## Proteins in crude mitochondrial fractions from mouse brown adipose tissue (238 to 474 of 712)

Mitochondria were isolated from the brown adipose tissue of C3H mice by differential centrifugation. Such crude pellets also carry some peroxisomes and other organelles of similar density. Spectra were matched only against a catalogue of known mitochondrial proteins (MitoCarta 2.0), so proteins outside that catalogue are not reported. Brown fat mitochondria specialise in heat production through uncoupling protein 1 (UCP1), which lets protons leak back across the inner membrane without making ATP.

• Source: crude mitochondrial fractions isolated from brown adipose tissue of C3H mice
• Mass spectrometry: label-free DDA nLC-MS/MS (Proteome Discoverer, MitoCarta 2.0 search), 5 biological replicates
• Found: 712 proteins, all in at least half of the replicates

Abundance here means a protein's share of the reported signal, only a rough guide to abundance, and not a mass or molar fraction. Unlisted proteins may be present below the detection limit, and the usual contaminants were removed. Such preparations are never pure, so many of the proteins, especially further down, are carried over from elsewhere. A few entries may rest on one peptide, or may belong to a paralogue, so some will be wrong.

| gene | protein | abundance (%) | found in | annotated in |
| --- | --- | --- | --- | --- |
| Cox7a2l | Cytochrome c oxidase subunit 7A2-like, mitochondrial | 0.028 | 5/5 | mitochondrion |
| Pdk2 | [Pyruvate dehydrogenase (acetyl-transferring)] kinase isozyme 2, mitochondrial | 0.027 | 5/5 | mitochondrion |
| NP_038659 |  | 0.027 | 5/5 |  |
| Chchd6 | MICOS complex subunit Mic25 | 0.026 | 5/5 | mitochondrion |
| Park7 | Parkinson disease protein 7 homolog | 0.026 | 5/5 | cell membrane and cytoplasm |
| Ucp3 | Putative mitochondrial transporter UCP3 | 0.026 | 5/5 | mitochondrion |
| Rtn4ip1 | NAD(P)H oxidoreductase RTN4IP1, mitochondrial | 0.026 | 5/5 | mitochondrion |
| Coa7 | Cytochrome c oxidase assembly factor 7 | 0.026 | 5/5 | mitochondrion |
| Suox | Sulfite oxidase, mitochondrial | 0.026 | 5/5 | mitochondrion |
| Lactb2 | Endoribonuclease LACTB2 | 0.026 | 5/5 | mitochondrion |
| Acad10 | Acyl-CoA dehydrogenase family member 10 | 0.025 | 5/5 |  |
| Kyat3 | Kynurenine--oxoglutarate transaminase 3 | 0.025 | 5/5 |  |
| Nit2 | Omega-amidase NIT2 | 0.025 | 5/5 | cytoplasm |
| Macrod1 | ADP-ribose glycohydrolase MACROD1 | 0.025 | 5/5 | nucleus |
| Abhd11 | sn-1-specific diacylglycerol lipase ABHD11 | 0.024 | 5/5 | mitochondrion |
| Slc25a12 | Electrogenic aspartate/glutamate antiporter SLC25A12, mitochondrial | 0.024 | 5/5 | mitochondrion |
| Aldh5a1 | Succinate-semialdehyde dehydrogenase, mitochondrial | 0.024 | 5/5 | mitochondrion |
| Nfs1 | Cysteine desulfurase | 0.023 | 5/5 | mitochondrion |
| Stoml2 | Stomatin-like protein 2, mitochondrial | 0.023 | 5/5 | cell membrane and mitochondrion |
| Mlycd | Malonyl-CoA decarboxylase, mitochondrial | 0.023 | 5/5 | cytoplasm and mitochondrion |
| Ldhd | Probable D-lactate dehydrogenase, mitochondrial | 0.022 | 5/5 | mitochondrion |
| Rdh13 | Retinol dehydrogenase 13 | 0.022 | 5/5 | mitochondrion |
| Mcee | Methylmalonyl-CoA epimerase, mitochondrial | 0.022 | 5/5 | mitochondrion |
| Nfu1 | NFU1 iron-sulfur cluster scaffold homolog, mitochondrial | 0.022 | 5/5 | mitochondrion and cytoplasm |
| Mtx2 | Metaxin-2 | 0.022 | 5/5 | mitochondrion |
| Ptges2 | Prostaglandin E synthase 2 | 0.022 | 5/5 | Golgi and nucleus |
| Mcur1 | Mitochondrial calcium uniporter regulator 1 | 0.022 | 5/5 | mitochondrion |
| Abcb8 | Mitochondrial potassium channel ATP-binding subunit | 0.022 | 5/5 | mitochondrion |
| Ndufaf1 | Complex I intermediate-associated protein 30, mitochondrial | 0.022 | 5/5 | mitochondrion |
| Tomm20 | Mitochondrial import receptor subunit TOM20 homolog | 0.022 | 5/5 | mitochondrion |
| Glrx5 | Glutaredoxin-related protein 5, mitochondrial | 0.021 | 5/5 | mitochondrion |
| Acad11 | Acyl-CoA dehydrogenase family member 11 | 0.021 | 5/5 | peroxisome and mitochondrion |
| Shmt2 | Serine hydroxymethyltransferase, mitochondrial | 0.021 | 5/5 | mitochondrion and cytoplasm |
| Sco1 | Protein SCO1 homolog, mitochondrial | 0.021 | 5/5 | mitochondrion |
| Sfxn1 | Sideroflexin-1 | 0.021 | 5/5 | mitochondrion |
| P4hb | Protein disulfide-isomerase | 0.02 | 5/5 | endoplasmic reticulum and melanosome |
| NP_444394 |  | 0.02 | 5/5 |  |
| Ndufs7 | NADH dehydrogenase [ubiquinone] iron-sulfur protein 7, mitochondrial | 0.02 | 5/5 | mitochondrion |
| NP_001186225 |  | 0.02 | 5/5 |  |
| Amacr | Alpha-methylacyl-CoA racemase | 0.02 | 5/5 | peroxisome and mitochondrion |
| Hmgcl | Hydroxymethylglutaryl-CoA lyase, mitochondrial | 0.02 | 5/5 | mitochondrion and peroxisome |
| Otc | Ornithine transcarbamylase, mitochondrial | 0.02 | 5/5 | mitochondrion |
| NP_081520 | GeneID:69875 Ndufa11 | 0.02 | 5/5 |  |
| Clpp | ATP-dependent Clp protease proteolytic subunit, mitochondrial | 0.019 | 5/5 | mitochondrion |
| Uqcrh | Cytochrome b-c1 complex subunit 6, mitochondrial | 0.019 | 5/5 | mitochondrion |
| Mtfp1 | Mitochondrial fission process protein 1 | 0.019 | 5/5 | mitochondrion |
| Ndufb5 | NADH dehydrogenase [ubiquinone] 1 beta subcomplex subunit 5, mitochondrial | 0.018 | 5/5 | mitochondrion |
| Coq3 | Ubiquinone biosynthesis O-methyltransferase, mitochondrial | 0.018 | 5/5 | mitochondrion |
| Cryzl2 | Quinone oxidoreductase-like protein 2 | 0.018 | 5/5 |  |
| Naxe | NAD(P)H-hydrate epimerase | 0.018 | 5/5 | mitochondrion and secreted |
| Mrps23 | Small ribosomal subunit protein mS23 | 0.018 | 5/5 | mitochondrion |
| Echdc2 | Enoyl-CoA hydratase domain-containing protein 2, mitochondrial | 0.018 | 5/5 | mitochondrion |
| NP_001177193 |  | 0.018 | 5/5 |  |
| Afg3l1 | Mitochondrial inner membrane m-AAA protease component AFG3L1 | 0.018 | 5/5 | mitochondrion |
| Pnpt1 | Polyribonucleotide nucleotidyltransferase 1, mitochondrial | 0.018 | 5/5 | cytoplasm and mitochondrion |
| NP_765986 |  | 0.018 | 5/5 |  |
| Dap3 | Small ribosomal subunit protein mS29 | 0.017 | 5/5 | mitochondrion |
| Tomm70 | Mitochondrial import receptor subunit TOM70 | 0.017 | 5/5 | mitochondrion |
| Mrpl28 | Large ribosomal subunit protein bL28m | 0.017 | 5/5 | mitochondrion |
| Dnajc11 | DnaJ homolog subfamily C member 11 | 0.017 | 5/5 | mitochondrion |
| Mdh1 | Malate dehydrogenase, cytoplasmic | 0.017 | 5/5 | cytoplasm and cytosol |
| Sirt5 | NAD-dependent protein deacylase sirtuin-5, mitochondrial | 0.017 | 5/5 | mitochondrion and cytoplasm |
| Gpx1 | Glutathione peroxidase 1 | 0.017 | 5/5 | cytoplasm and mitochondrion |
| Bckdhb | 2-oxoisovalerate dehydrogenase subunit beta, mitochondrial | 0.017 | 5/5 | mitochondrion |
| Mrpl37 | Large ribosomal subunit protein mL37 | 0.016 | 5/5 | mitochondrion |
| Chchd4 | Mitochondrial intermembrane space import and assembly protein 40 | 0.016 | 5/5 | mitochondrion |
| NP_031599 |  | 0.016 | 5/5 |  |
| Fam162a | Protein FAM162A | 0.016 | 5/5 | mitochondrion |
| Qdpr | Dihydropteridine reductase | 0.016 | 5/5 |  |
| Mrpl39 | Large ribosomal subunit protein mL39 | 0.016 | 5/5 | mitochondrion |
| Prxl2a | Peroxiredoxin-like 2A | 0.016 | 5/5 | cytoplasm and secreted |
| Fahd1 | Oxaloacetate tautomerase FAHD1, mitochondrial | 0.016 | 5/5 | mitochondrion and cytoplasm |
| Sfxn5 | Sideroflexin-5 | 0.016 | 5/5 | mitochondrion |
| Mrpl1 | Large ribosomal subunit protein uL1m | 0.016 | 5/5 | mitochondrion |
| NP_080774 |  | 0.016 | 5/5 |  |
| Slc25a35 | Solute carrier family 25 member 35 | 0.015 | 5/5 | mitochondrion |
| Dhrs1 | Dehydrogenase/reductase SDR family member 1 | 0.015 | 5/5 | endoplasmic reticulum |
| Mrps34 | Small ribosomal subunit protein mS34 | 0.015 | 5/5 | mitochondrion |
| Rps18 | Small ribosomal subunit protein uS13 | 0.015 | 5/5 | cytoplasm |
| Naxd | ATP-dependent (S)-NAD(P)H-hydrate dehydratase | 0.015 | 5/5 | mitochondrion |
| Ethe1 | Persulfide dioxygenase ETHE1, mitochondrial | 0.015 | 5/5 | cytoplasm and nucleus |
| Mrps35 | Small ribosomal subunit protein mS35 | 0.015 | 5/5 | mitochondrion |
| Mtco2 | Cytochrome c oxidase subunit 2 | 0.015 | 5/5 | mitochondrion |
| Mrpl46 | Large ribosomal subunit protein mL46 | 0.015 | 5/5 | mitochondrion |
| Aifm2 | Ferroptosis suppressor protein 1 | 0.015 | 5/5 | lipid droplet and cell membrane |
| Msrb2 | Methionine-R-sulfoxide reductase B2, mitochondrial | 0.015 | 5/5 | mitochondrion |
| NP_038632 |  | 0.014 | 5/5 |  |
| Oxnad1 | Oxidoreductase NAD-binding domain-containing protein 1 | 0.014 | 5/5 |  |
| Ndufaf2 | NADH dehydrogenase [ubiquinone] 1 alpha subcomplex assembly factor 2 | 0.014 | 5/5 | mitochondrion |
| Pcbd2 | Pterin-4-alpha-carbinolamine dehydratase 2 | 0.014 | 5/5 |  |
| Adhfe1 | Hydroxyacid-oxoacid transhydrogenase, mitochondrial | 0.014 | 5/5 | mitochondrion |
| NP_035417 |  | 0.014 | 5/5 |  |
| Clpb | Mitochondrial disaggregase | 0.014 | 5/5 | mitochondrion |
| Rps14 | Small ribosomal subunit protein uS11 | 0.014 | 5/5 | cytoplasm and nucleus |
| Pam16 | Mitochondrial import inner membrane translocase subunit TIM16 | 0.013 | 5/5 | mitochondrion |
| Gstz1 | Maleylacetoacetate isomerase | 0.013 | 5/5 | cytoplasm |
| Cox20 | Cytochrome c oxidase assembly protein COX20, mitochondrial | 0.013 | 5/5 | mitochondrion |
| Mrpl9 | Large ribosomal subunit protein bL9m | 0.013 | 5/5 | mitochondrion |
| Pdpr | Pyruvate dehydrogenase phosphatase regulatory subunit, mitochondrial | 0.013 | 5/5 | mitochondrion |
| Acss3 | Acyl-CoA synthetase short-chain family member 3, mitochondrial | 0.013 | 5/5 | mitochondrion |
| Mrps7 | Small ribosomal subunit protein uS7m | 0.013 | 5/5 | mitochondrion |
| Ccdc90b | Coiled-coil domain-containing protein 90B, mitochondrial | 0.013 | 5/5 | mitochondrion |
| Lactb | Serine beta-lactamase-like protein LACTB, mitochondrial | 0.012 | 5/5 | mitochondrion |
| Ndufb7 | NADH dehydrogenase [ubiquinone] 1 beta subcomplex subunit 7 | 0.012 | 5/5 | mitochondrion |
| Tmem143 | Transmembrane protein 143 | 0.012 | 5/5 | membrane |
| Tsfm | Elongation factor Ts, mitochondrial | 0.012 | 5/5 | mitochondrion |
| Iscu | Iron-sulfur cluster assembly enzyme ISCU | 0.012 | 5/5 | mitochondrion |
| Grhpr | Glyoxylate reductase/hydroxypyruvate reductase | 0.012 | 5/5 |  |
| Nadk2 | NAD kinase 2, mitochondrial | 0.012 | 5/5 | mitochondrion |
| Aadat | Kynurenine/alpha-aminoadipate aminotransferase, mitochondrial | 0.012 | 5/5 | mitochondrion |
| Tfam | Transcription factor A, mitochondrial | 0.012 | 5/5 | mitochondrion and nucleus |
| Rab35 | Ras-related protein Rab-35 | 0.011 | 5/5 | cell membrane and membrane |
| Mthfd1 | C-1-tetrahydrofolate synthase, cytoplasmic | 0.011 | 5/5 | cytoplasm |
| Timm8a1 | Mitochondrial import inner membrane translocase subunit Tim8 A | 0.011 | 5/5 | mitochondrion |
| Mrps27 | Small ribosomal subunit protein mS27 | 0.011 | 5/5 | cytoplasm and mitochondrion |
| Echdc3 | Enoyl-CoA hydratase domain-containing protein 3, mitochondrial | 0.011 | 5/5 | mitochondrion |
| Slirp | SRA stem-loop-interacting RNA-binding protein, mitochondrial | 0.011 | 5/5 | mitochondrion and nucleus |
| Rps15a | Small ribosomal subunit protein uS8 | 0.011 | 5/5 | cytoplasm and nucleus |
| Ssbp1 | Single-stranded DNA-binding protein, mitochondrial | 0.011 | 5/5 | mitochondrion |
| Iba57 | Iron-sulfur cluster assembly factor IBA57, mitochondrial | 0.011 | 5/5 | mitochondrion |
| Ndufa6 | NADH dehydrogenase [ubiquinone] 1 alpha subcomplex subunit 6 | 0.011 | 5/5 | mitochondrion |
| Slc16a1 | Monocarboxylate transporter 1 | 0.011 | 5/5 | cell membrane and basolateral cell membrane |
| Mrpl3 | Large ribosomal subunit protein uL3m | 0.011 | 5/5 | mitochondrion |
| Mipep | Mitochondrial intermediate peptidase | 0.011 | 5/5 | mitochondrion |
| NP_848914 |  | 0.011 | 5/5 |  |
| Mrps9 | Small ribosomal subunit protein uS9m | 0.011 | 5/5 | mitochondrion |
| Spg7 | Mitochondrial inner membrane m-AAA protease component paraplegin | 0.011 | 5/5 | mitochondrion |
| Sardh | Sarcosine dehydrogenase, mitochondrial | 0.011 | 5/5 | mitochondrion |
| Pdp2 | [Pyruvate dehydrogenase [acetyl-transferring]]-phosphatase 2, mitochondrial | 0.011 | 5/5 | mitochondrion |
| Abcd3 | ATP-binding cassette sub-family D member 3 | 0.011 | 5/5 | peroxisome |
| Lyrm4 | LYR motif-containing protein 4 | 0.011 | 5/5 | mitochondrion and nucleus |
| Lypla1 | Acyl-protein thioesterase 1 | 0.011 | 5/5 | cytoplasm and cell membrane |
| Plpbp | Pyridoxal phosphate homeostasis protein | 0.01 | 5/5 |  |
| Smim20 | Small integral membrane protein 20 | 0.01 | 5/5 | mitochondrion and secreted |
| Ndufb10 | NADH dehydrogenase [ubiquinone] 1 beta subcomplex subunit 10 | 0.01 | 5/5 | mitochondrion |
| Hccs | Holocytochrome c-type synthase | 0.01 | 5/5 | mitochondrion and membrane |
| Rhot1 | Mitochondrial Rho GTPase 1 | 0.01 | 5/5 | mitochondrion |
| Aass | Alpha-aminoadipic semialdehyde synthase, mitochondrial | 0.01 | 5/5 | mitochondrion |
| Ptcd3 | Small ribosomal subunit protein mS39 | 0.01 | 5/5 | mitochondrion |
| L2hgdh | L-2-hydroxyglutarate dehydrogenase, mitochondrial | 0.01 | 5/5 | mitochondrion |
| Coq7 | NADPH-dependent 3-demethoxyubiquinone 3-hydroxylase, mitochondrial | 0.01 | 5/5 | mitochondrion |
| Hebp1 | Heme-binding protein 1 | 0.01 | 5/5 | cytoplasm |
| Mrps16 | Small ribosomal subunit protein bS16m | 0.01 | 5/5 | mitochondrion |
| Glod4 | Glyoxalase domain-containing protein 4 | 0.01 | 5/5 | mitochondrion |
| Lars2 | Probable leucine--tRNA ligase, mitochondrial | 0.0099 | 5/5 | mitochondrion |
| Mrpl53 | Large ribosomal subunit protein mL53 | 0.0099 | 5/5 | mitochondrion |
| Dnajc19 | Mitochondrial import inner membrane translocase subunit TIM14 | 0.0099 | 5/5 | mitochondrion |
| Snd1 | Staphylococcal nuclease domain-containing protein 1 | 0.0099 | 5/5 | cytoplasm and nucleus |
| NP_001074509 |  | 0.0097 | 5/5 |  |
| Poldip2 | Polymerase delta-interacting protein 2 | 0.0097 | 5/5 | mitochondrion and nucleus |
| Rhot2 | Mitochondrial Rho GTPase 2 | 0.0097 | 5/5 | mitochondrion |
| Me3 | NADP-dependent malic enzyme, mitochondrial | 0.0096 | 5/5 | mitochondrion |
| Acaa1a | 3-ketoacyl-CoA thiolase A, peroxisomal | 0.0095 | 5/5 | peroxisome |
| Timm10b | Mitochondrial import inner membrane translocase subunit Tim10 B | 0.0095 | 5/5 | mitochondrion |
| Mcat | Malonyl-CoA-acyl carrier protein transacylase, mitochondrial | 0.0095 | 5/5 | mitochondrion |
| Mrpl15 | Large ribosomal subunit protein uL15m | 0.0093 | 5/5 | mitochondrion |
| Mrpl41 | Large ribosomal subunit protein mL41 | 0.0093 | 5/5 | mitochondrion |
| Nit1 | Deaminated glutathione amidase | 0.0092 | 5/5 | mitochondrion and cytoplasm |
| Ndufaf4 | NADH dehydrogenase [ubiquinone] 1 alpha subcomplex assembly factor 4 | 0.0092 | 5/5 | mitochondrion and membrane |
| Chchd1 | Small ribosomal subunit protein mS37 | 0.0092 | 5/5 | mitochondrion and nucleus |
| Bckdk | Branched-chain alpha-ketoacid dehydrogenase kinase | 0.0091 | 5/5 | mitochondrion |
| Mrpl19 | Large ribosomal subunit protein bL19m | 0.009 | 5/5 | mitochondrion |
| Mrpl2 | Large ribosomal subunit protein uL2m | 0.009 | 5/5 | mitochondrion |
| Atp5mj | ATP synthase F(0) complex subunit j, mitochondrial | 0.0089 | 5/5 | mitochondrion |
| Sco2 | Protein SCO2 homolog, mitochondrial | 0.0087 | 5/5 | mitochondrion |
| Pnpla8 | Calcium-independent phospholipase A2-gamma | 0.0086 | 5/5 | endoplasmic reticulum and mitochondrion |
| Dhtkd1 | 2-oxoadipate dehydrogenase complex component E1 | 0.0085 | 5/5 | mitochondrion |
| Aldh3a2 | Aldehyde dehydrogenase family 3 member A2 | 0.0084 | 5/5 | membrane and microsome membrane |
| Sars2 | Serine--tRNA ligase, mitochondrial | 0.0084 | 5/5 | mitochondrion |
| Isoc2a | Isochorismatase domain-containing protein 2A | 0.0084 | 5/5 | cytoplasm and nucleus |
| NP_898911 |  | 0.0083 | 5/5 |  |
| NP_001139684 |  | 0.0083 | 5/5 |  |
| Mrpl14 | Large ribosomal subunit protein uL14m | 0.0083 | 5/5 | mitochondrion |
| Mrps26 | Small ribosomal subunit protein mS26 | 0.0083 | 5/5 | mitochondrion |
| Agk | Acylglycerol kinase, mitochondrial | 0.0081 | 5/5 | mitochondrion |
| Stom | Stomatin | 0.0081 | 5/5 | cell membrane and cytoplasm |
| Gsr | Glutathione reductase, mitochondrial | 0.008 | 5/5 | mitochondrion and cytoplasm |
| Hagh | Hydroxyacylglutathione hydrolase, mitochondrial | 0.0079 | 5/5 | mitochondrion and cytoplasm |
| Cox17 | Cytochrome c oxidase copper chaperone | 0.0079 | 5/5 | mitochondrion and cytoplasm |
| Cryz | Quinone oxidoreductase | 0.0078 | 5/5 | cytoplasm |
| Rdh14 | Retinol dehydrogenase 14 | 0.0077 | 5/5 |  |
| Acp6 | Lysophosphatidic acid phosphatase type 6 | 0.0077 | 5/5 | mitochondrion |
| Rexo2 | Oligoribonuclease, mitochondrial | 0.0076 | 5/5 | mitochondrion and cytoplasm |
| Atp5f1e | ATP synthase F(1) complex subunit epsilon, mitochondrial | 0.0075 | 5/5 | mitochondrion |
| Mrpl49 | Large ribosomal subunit protein mL49 | 0.0075 | 5/5 | mitochondrion |
| Sccpdh | Saccharopine dehydrogenase-like oxidoreductase | 0.0075 | 5/5 |  |
| Atad1 | Outer mitochondrial transmembrane helix translocase | 0.0074 | 5/5 | mitochondrion and peroxisome |
| Mix23 | Protein MIX23 | 0.0073 | 5/5 |  |
| Fam136a | Protein FAM136A | 0.0072 | 5/5 |  |
| NP_034813 |  | 0.0072 | 5/5 |  |
| Mrpl58 | Large ribosomal subunit protein mL62 | 0.007 | 5/5 | mitochondrion |
| Tpi1 | Triosephosphate isomerase | 0.0069 | 5/5 | cytoplasm |
| Acaca | Acetyl-CoA carboxylase 1 | 0.0069 | 5/5 | cytoplasm and cytosol |
| Rida | 2-iminobutanoate/2-iminopropanoate deaminase | 0.0068 | 5/5 | cytoplasm and nucleus |
| Crls1 | Cardiolipin synthase (CMP-forming) | 0.0068 | 5/5 | mitochondrion |
| Mrps18a | Large ribosomal subunit protein mL66 | 0.0068 | 5/5 | mitochondrion |
| Mrpl24 | Large ribosomal subunit protein uL24m | 0.0067 | 5/5 | mitochondrion |
| Maip1 | m-AAA protease-interacting protein 1, mitochondrial | 0.0067 | 5/5 | mitochondrion |
| Mcu | Calcium uniporter protein, mitochondrial | 0.0067 | 5/5 | mitochondrion |
| Timm21 | Mitochondrial import inner membrane translocase subunit Tim21 | 0.0066 | 5/5 | mitochondrion |
| Dmgdh | Dimethylglycine dehydrogenase, mitochondrial | 0.0066 | 5/5 | mitochondrion |
| Isca1 | Iron-sulfur cluster assembly 1 homolog, mitochondrial | 0.0065 | 5/5 | mitochondrion |
| Tomm5 | Mitochondrial import receptor subunit TOM5 homolog | 0.0064 | 5/5 | mitochondrion |
| Ndufb11 | NADH dehydrogenase [ubiquinone] 1 beta subcomplex subunit 11, mitochondrial | 0.0064 | 5/5 | mitochondrion |
| Mrps6 | Small ribosomal subunit protein bS6m | 0.0064 | 5/5 | mitochondrion |
| Mtif2 | Translation initiation factor IF-2, mitochondrial | 0.0063 | 5/5 | mitochondrion |
| Aldh1l2 | Mitochondrial 10-formyltetrahydrofolate dehydrogenase | 0.0063 | 5/5 | mitochondrion |
| Mtch1 | Mitochondrial carrier homolog 1 | 0.0063 | 5/5 | mitochondrion |
| NP_035597 |  | 0.0062 | 5/5 |  |
| Lipt1 | Lipoyl amidotransferase LIPT1, mitochondrial | 0.0062 | 5/5 | mitochondrion |
| Mrrf | Ribosome-recycling factor, mitochondrial | 0.0062 | 5/5 | mitochondrion |
| Mrpl16 | Large ribosomal subunit protein uL16m | 0.0062 | 5/5 | mitochondrion |
| NP_082195 |  | 0.0062 | 5/5 |  |
| Grsf1 | G-rich sequence factor 1 | 0.0061 | 5/5 | mitochondrion |
| Mtres1 | Mitochondrial transcription rescue factor 1 | 0.0059 | 5/5 | mitochondrion |
| Mrpl48 | Large ribosomal subunit protein mL48 | 0.0059 | 5/5 | mitochondrion |
| Slc25a10 | Mitochondrial dicarboxylate carrier | 0.0058 | 5/5 | mitochondrion |
| Htra2 | Serine protease HTRA2, mitochondrial | 0.0058 | 5/5 | mitochondrion |
| Abcb7 | Iron-sulfur clusters transporter ABCB7, mitochondrial | 0.0057 | 5/5 | mitochondrion |
| Nmnat3 | Nicotinamide/nicotinic acid mononucleotide adenylyltransferase 3 | 0.0057 | 5/5 | mitochondrion |
| Mrps30 | Large ribosomal subunit protein mL65 | 0.0057 | 5/5 | mitochondrion |
| Mrps15 | Small ribosomal subunit protein uS15m | 0.0056 | 5/5 | mitochondrion |
| Pdk1 | [Pyruvate dehydrogenase (acetyl-transferring)] kinase isozyme 1, mitochondrial | 0.0056 | 5/5 | mitochondrion |
| Mrpl11 | Large ribosomal subunit protein uL11m | 0.0056 | 5/5 | mitochondrion |
| Surf1 | Surfeit locus protein 1 | 0.0056 | 5/5 | mitochondrion |
| Ears2 | Nondiscriminating glutamyl-tRNA synthetase EARS2, mitochondrial | 0.0056 | 5/5 | mitochondrion |
| Mmab | Corrinoid adenosyltransferase MMAB | 0.0055 | 5/5 | mitochondrion |
| Oxa1l | Mitochondrial inner membrane protein OXA1L | 0.0055 | 5/5 | mitochondrion |
| Yme1l1 | ATP-dependent zinc metalloprotease YME1L1 | 0.0054 | 5/5 | mitochondrion |
| Ndufb6 | NADH dehydrogenase [ubiquinone] 1 beta subcomplex subunit 6 | 0.0054 | 5/5 | mitochondrion |
| Mrps31 | Small ribosomal subunit protein mS31 | 0.0053 | 5/5 | mitochondrion |
| Ndufaf5 | Arginine-hydroxylase NDUFAF5, mitochondrial | 0.0053 | 5/5 | mitochondrion |
| Akr7a2 | Aflatoxin B1 aldehyde reductase member 2 | 0.0053 | 5/5 | mitochondrion and Golgi |
| Gcsh | Glycine cleavage system H protein, mitochondrial | 0.0053 | 3/5 | mitochondrion |
| Cmc2 | COX assembly mitochondrial protein 2 homolog | 0.0052 | 5/5 | mitochondrion |
| Coq10b | Coenzyme Q-binding protein COQ10 homolog B, mitochondrial | 0.0051 | 5/5 | mitochondrion |
| Phyh | Phytanoyl-CoA dioxygenase, peroxisomal | 0.005 | 5/5 | peroxisome |